Homo sapiens FAM210A – Protein FAM210A (entries 1 to 186 of 373)

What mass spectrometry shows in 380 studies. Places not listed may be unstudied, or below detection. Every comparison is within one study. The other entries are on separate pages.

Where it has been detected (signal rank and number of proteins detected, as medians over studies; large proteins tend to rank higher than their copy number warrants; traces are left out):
* interventricular septum | rank 860 of 5400 (1 study)
* WM239A cells | rank 1500 of 7200 (1 study)
* soleus muscle | rank 1300 of 4700 (2 studies, 1000 to 1500)
* heart | rank 1300 of 4300 (2 studies, 1100 to 1600)
* temporal cortex | rank 1500 of 4800 (2 studies, 1300 to 1600)
* SK-MEL-2 cells | rank 1800 of 6600 (1 study)
* occipital artery | rank 1500 of 4200 (1 study)
* MEL202 R625G-DEG cells | rank 2100 of 7900 (1 study)
* EBC-1 cells | rank 2000 of 7100 (1 study)
* skeletal muscle | rank 1600 of 4200 (3 studies, 1200 to 2000)
* left ventricle | rank 1700 of 5000 (5 studies, 830 to 2500)
* NUGC-4 cells | rank 1200 of 2300 (1 study)
* CD8+ CAR-T cells | rank 2000 of 6400 (1 study)
* left atrium | rank 1800 of 5300 (1 study)
* right atrium | rank 1800 of 5200 (2 studies, 1700 to 1900)
* LPS141 cells | rank 2100 of 6600 (1 study)
* heart left ventricle | rank 2100 of 6800 (2 studies)
* bile duct | rank 1800 of 4600 (1 study)
* right atrial appendage | rank 1600 of 3900 (1 study)
* prefrontal cortex | rank 2500 of 8500 (1 study)
* SK-MEL-28 cells | rank 2300 of 7000 (2 studies, 1200 to 3300)
* OMM2.3 cells | rank 1600 of 3300 (1 study)
* MelJuSo cells | rank 2300 of 6700 (1 study)
* 22Rv1 cells | rank 2400 of 6700 (3 studies, 2200 to 4200)
* UPMM3 cells | rank 1700 of 3200 (1 study)
* entorhinal cortex | rank 2100 of 4800 (1 study)
* N/TERT-1 keratinocytes | rank 2500 of 6900 (1 study)
* left atrial appendage | rank 1400 of 2200 (1 study)
* UPMM2 cells | rank 1700 of 3000 (1 study)
* hepatocytes | rank 2200 of 4800 (4 studies, 2100 to 2600)
* NCI-H2030 cells | rank 2500 of 6200 (1 study)
* IMR-90 cells | rank 2800 of 7500 (1 study)
* muscle-tendon tissue | rank 1700 of 3000 (1 study)
* craniopharyngioma | rank 2300 of 5300 (1 study)
* MCF10A cells | rank 2700 of 7200 (3 studies, 1800 to 3900)
* Calu-3 cells | rank 2800 of 7400 (2 studies, 2200 to 3300)
* temporal artery | rank 2100 of 4200 (1 study)
* myocardium | rank 1700 of 2800 (1 study)
* cerebral cortex | rank 2500 of 5600 (3 studies, 2400 to 2900)
* kidney cortex | rank 2600 of 6200 (1 study)
* SU.86.86 cells | rank 3000 of 7900 (1 study)
* Merkel cell carcinoma xenograft tumor (Homo sapiens with Mus musculus) | rank 3500 of 11000 (1 study)
* OCI-AML3 cells | rank 2200 of 4300 (1 study)
* right ventricle myocardium | rank 1800 of 2600 (1 study)
* sperm | rank 2800 of 6800 (2 studies, 2400 to 3200)
* Huh7 cells (Homo sapiens with MERS coronavirus) | rank 2800 of 6900 (1 study)
* LX-2 cells | rank 3000 of 7300 (2 studies, 1000 to 4900)
* intestinal organoid monolayers (Homo sapiens with microbial community) | rank 2800 of 6300 (1 study)
* fibroblasts | rank 3000 of 7600 (1 study)
* CD4+ CAR-T cells | rank 2500 of 5100 (1 study)
* left ventricle myocardium | rank 1800 of 2700 (1 study)
* hepatocyte-like cells | rank 2000 of 3300 (1 study)
* head and neck squamous cell carcinoma tumor | rank 3300 of 9200 (1 study)
* U2OS cells | rank 3000 of 7400 (9 studies, middle half 2400 to 3800)
* KYSE-270 cells | rank 3200 of 8300 (1 study)
* renal proximal tubular epithelial cells (Homo sapiens with BK polyomavirus) | rank 2900 of 6400 (1 study)
* coronary artery smooth muscle cells | rank 2300 of 4000 (1 study)
* renal proximal tubular epithelial cells | rank 2900 of 6400 (1 study)
* SW1463 cells | rank 3300 of 8600 (1 study)
* induced neurons | rank 3000 of 6900 (2 studies, 2800 to 3200)
* PC-3 cells | rank 3000 of 6900 (7 studies, 1400 to 4100)
* THP-1 macrophages | rank 2700 of 5500 (2 studies, 2500 to 2900)
* KM12SM cells | rank 3000 of 6700 (1 study)
* iPSC-derived macrophages | rank 3500 of 9100 (1 study)
* monocyte-derived mature dendritic cells (Homo sapiens with Human alphaherpesvirus 1) | rank 2300 of 3900 (1 study)
* AML cells | rank 2900 of 6300 (2 studies, 2400 to 3500)
* mature monocyte-derived dendritic cells (Homo sapiens with human herpesvirus 1) | rank 2300 of 3800 (1 study)
* colorectal cancer organoids | rank 3000 of 6400 (1 study)
* T cells | rank 2500 of 4400 (2 studies)
* prostate cancer organoids | rank 3200 of 7100 (1 study)
* SW480 cells | rank 3300 of 7400 (6 studies, 2100 to 4300)
* bronchial epithelial cells | rank 2800 of 5500 (1 study)
* LS1034 cells | rank 3400 of 7900 (1 study)
* Hs 578T cells | rank 2900 of 5800 (1 study)
* midbrain organoids | rank 3100 of 6300 (1 study)
* MEG-01 cells | rank 3300 of 7300 (2 studies, 3000 to 3600)
* H460 cells | rank 3100 of 6500 (1 study)
* valve interstitial cells | rank 3400 of 7600 (1 study)
* cerebellum | rank 2400 of 3700 (1 study)
* SKOV3-IP1 cells | rank 3100 of 6300 (1 study)
* proximal tubular epithelial cells | rank 3200 of 6400 (1 study)
* colorectal tumor | rank 4000 of 10000 (1 study)
* KM12C cells | rank 3300 of 6800 (1 study)
* LP-1 cells | rank 3600 of 8100 (1 study)
* H1299 cells | rank 3500 of 7500 (2 studies, 3400 to 3500)
* cultured cancer cells | rank 3700 of 8300 (1 study)
* anterior lens capsule | rank 3000 of 5500 (1 study)
* CA1 region of hippocampus | rank 2900 of 5300 (1 study)
* bronchial epithelial cells (Homo sapiens with Severe acute respiratory syndrome-related coronavirus) | rank 3000 of 5400 (1 study)
* melanoma | rank 3400 of 7300 (1 study)
* HL-60 cells | rank 3100 of 5800 (2 studies, 2600 to 3600)
* GSC456 glioblastoma stem cells | rank 3400 of 7000 (1 study)
* skin fibroblasts | rank 3500 of 7300 (2 studies, 3200 to 3800)
* MIA PaCa-2 cells | rank 3300 of 6800 (5 studies, 2600 to 4300)
* BT-20 cells | rank 3700 of 8100 (1 study)
* liver | rank 3000 of 5600 (4 studies, 1500 to 3800)
* SUM159PT cells | rank 3300 of 6400 (2 studies, 2800 to 3700)
* THP-1 cells (Homo sapiens with Semliki Forest virus) | rank 2900 of 4900 (1 study)
* giant cell tumor of bone cells | rank 3400 of 7000 (1 study)
* MCF-7 cells | rank 3600 of 7600 (8 studies, middle half 3300 to 4500)
* hippocampus | rank 3000 of 5300 (1 study)
* MM.1S cells | rank 3100 of 5700 (2 studies, 2600 to 3700)
* jejunal enterocytes | rank 3200 of 6200 (1 study)
* Calu-3 cells (Homo sapiens with Severe acute respiratory syndrome coronavirus 2) | rank 3600 of 7400 (3 studies, 2400 to 4300)
* Huh7 cells (Homo sapiens with SARS coronavirus) | rank 3300 of 6500 (1 study)
* intestinal epithelial cell monolayers | rank 3100 of 5500 (1 study)
* OVCAR-8 cells | rank 3300 of 6300 (2 studies, 2700 to 3900)
* HaCaT cells (Homo sapiens with Human alphaherpesvirus 1) | rank 3400 of 6600 (1 study)
* RD cells | rank 3700 of 7700 (2 studies, 2900 to 4500)
* CHME3 cells | rank 2600 of 3800 (1 study)
* cervical squamous cell carcinoma cells | rank 3400 of 6300 (1 study)
* placenta barrier model | rank 3600 of 7000 (1 study)
* liver spheroids | rank 3300 of 5900 (1 study)
* OV231 cells | rank 3600 of 7200 (1 study)
* monocyte-derived mature dendritic cells (Homo sapiens with Human alphaherpesvirus 2) | rank 2700 of 3900 (1 study)
* A549-ACE2 cells | rank 3400 of 6300 (1 study)
* RH36 cells | rank 2800 of 4300 (1 study)
* retinal pigment epithelium | rank 3600 of 7100 (1 study)
* enteroids | rank 3400 of 6300 (1 study)
* A549-ACE2 cells (Homo sapiens with Severe acute respiratory syndrome coronavirus 2) | rank 3400 of 6300 (1 study)
* HT-29 cells | rank 4000 of 8300 (4 studies, 3800 to 4800)
* ovarian tumor | rank 4100 of 8900 (1 study)
* liver metastasis | rank 3700 of 7000 (1 study)
* HFFF-TERT fibroblasts (Homo sapiens with Human betaherpesvirus 5) | rank 3900 of 7800 (1 study)
* prostate cancer cells | rank 4300 of 9600 (1 study)
* AGS cells | rank 3200 of 5300 (3 studies, 2800 to 4900)
* THP-1 cells | rank 3500 of 6100 (3 studies, 2500 to 4200)
* fibroblasts (Homo sapiens with human cytomegalovirus) | rank 3600 of 6600 (1 study)
* embryonic stem cells | rank 4200 of 8900 (3 studies, 3600 to 6000)
* SH-SY5Y cells | rank 4100 of 8600 (6 studies, 2800 to 5600)
* BE(2)-C cells | rank 3900 of 7400 (1 study)
* HEL92.1.7 cells | rank 3400 of 5800 (1 study)
* MOLM-13 cells | rank 3900 of 7600 (2 studies, 3700 to 4100)
* Caco-2 cells (Homo sapiens with Severe acute respiratory syndrome coronavirus 2) | rank 3300 of 5200 (3 studies, 2900 to 3800)
* granulosa cells | rank 3200 of 5200 (2 studies, 3000 to 3500)
* dermal fibroblasts | rank 3500 of 6200 (2 studies, 3300 to 3800)
* kidney tubulointerstitium | rank 3700 of 6800 (1 study)
* cultured adipocytes | rank 3500 of 6000 (1 study)
* HAP1 cells | rank 3800 of 7000 (6 studies, 2400 to 5500)
* T47D cells | rank 3500 of 5900 (1 study)
* A375 cells | rank 3600 of 6200 (7 studies, 1400 to 4900)
* iPSC-derived cardiomyocytes | rank 4200 of 8500 (2 studies, 2700 to 5700)
* CD4+ T cells | rank 4000 of 7700 (2 studies, 2700 to 5300)
* RKO cells | rank 3900 of 7100 (2 studies, 3800 to 3900)
* OPM-2 cells | rank 4100 of 8100 (1 study)
* colon goblet cells | rank 3800 of 6800 (1 study)
* HEK293 cells | rank 3900 of 7200 (14 studies, middle half 3000 to 5000)
* Caco-2 cells | rank 3200 of 4900 (4 studies, 1500 to 3900)
* SW620 cells | rank 3800 of 6800 (3 studies, 2300 to 4400)
* trophectoderm-like cells | rank 4300 of 8600 (1 study)
* blood outgrowth endothelial cells | rank 4200 of 8300 (1 study)
* K562 cells | rank 3900 of 6900 (12 studies, middle half 3300 to 4100)
* PANC-1 cells | rank 4200 of 8200 (2 studies, 3900 to 4500)
* iPSC-derived cardioids | rank 3200 of 4600 (1 study)
* MV4-11 cells | rank 3800 of 6700 (5 studies, 1800 to 4300)
* BLM cells | rank 4100 of 7700 (1 study)
* OECM-1 cells | rank 3800 of 6700 (1 study)
* transplanted colon organoids | rank 3900 of 6700 (1 study)
* SK-N-BE(2) cells | rank 4100 of 7600 (1 study)
* GAMG cells | rank 4100 of 7400 (1 study)
* OVCAR-3 cells | rank 4400 of 8700 (2 studies, 3700 to 5100)
* A549 cells (Homo sapiens with Simian adenovirus Y25 with Severe acute respiratory syndrome coronavirus 2) | rank 3800 of 6400 (1 study)
* cardiac organoids | rank 3900 of 6600 (1 study)
* NCI-H1975 cells | rank 4300 of 7900 (1 study)
* AMO-1 cells | rank 3500 of 5300 (1 study)
* LS180 cells | rank 5000 of 11000 (1 study)
* A549-ACE2 cells (Homo sapiens with Severe acute respiratory syndrome-related coronavirus) | rank 3300 of 4800 (1 study)
* bronchial epithelial cells (Homo sapiens with Severe acute respiratory syndrome coronavirus 2) | rank 3500 of 5400 (1 study)
* hepatic stellate cells | rank 3900 of 6400 (1 study)
* HCT116 cells | rank 4100 of 7200 (11 studies, middle half 3800 to 4900)
* luminal progenitor cells | rank 3700 of 5800 (1 study)
* PSN1 cells | rank 4600 of 8900 (1 study)
* ARPE-19 cells | rank 4400 of 8300 (1 study)
* MDA-MB-468 cells | rank 4600 of 8800 (2 studies, 3500 to 5700)
* U-937 cells | rank 3900 of 6500 (2 studies, 3700 to 4200)
* SW1990 cells | rank 4100 of 7000 (1 study)
* DAOY cells | rank 4100 of 7000 (1 study)
* perirhinal cortex | rank 3400 of 4900 (1 study)
* iPSC-derived cardiac cells | rank 4100 of 6800 (1 study)
* induced pluripotent stem cells | rank 4300 of 7800 (7 studies, 3300 to 6500)
* stem cell-derived cerebral organoids | rank 3700 of 5600 (1 study)
* UT-7 cells | rank 3800 of 5900 (1 study)
* Jurkat cells | rank 4300 of 7500 (6 studies, 2900 to 5000)
* ME-1 cells | rank 3700 of 5800 (1 study)
* GP2d cells | rank 4000 of 6700 (1 study)
* Kasumi-1 cells | rank 3600 of 5200 (2 studies, 3100 to 4000)